**Energy and central carbon metabolites in human small airway epithelial cells at the onset of RSV infection**

Cultured primary human small airway epithelial cells were switched to growth-factor-free basal medium for 3 hours and then infected with respiratory syncytial virus (RSV), a pneumovirus that is a leading cause of bronchiolitis in infants. This sample represents the time of infection. A targeted HILIC LC-MS panel covered glycolysis, the pentose phosphate pathway, the TCA cycle and nicotinamide and flavin cofactors.

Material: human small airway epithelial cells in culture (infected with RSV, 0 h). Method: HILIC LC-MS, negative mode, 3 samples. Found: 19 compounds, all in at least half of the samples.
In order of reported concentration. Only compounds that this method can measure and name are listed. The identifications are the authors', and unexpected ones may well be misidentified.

| rank | metabolite |
| --- | --- |
| 1 | ATP |
| 2 | AMP |
| 3 | NADH |
| 4 | ADP |
| 5 | Malic acid |
| 6 | Fructose 1,6-bisphosphate |
| 7 | Hexose phosphate |
| 8 | Erythrose 4-phosphate |
| 9 | Citric acid or Isocitric acid |
| 10 | NADPH |
| 11 | NAD+ |
| 12 | Pentose phosphate |
| 13 | Sedoheptulose 7-phosphate |
| 14 | 6-Phosphogluconic acid |
| 15 | Phosphoenolpyruvic acid |
| 16 | 2-Phosphoglyceric acid or 3-Phosphoglyceric acid |
| 17 | Acetyl-CoA |
| 18 | NADP+ |
| 19 | FAD |

ATP dominates, followed by AMP, NADH and ADP. Reduced NADPH is measured above NADP+, consistent with the reduced state this cofactor usually keeps inside cells.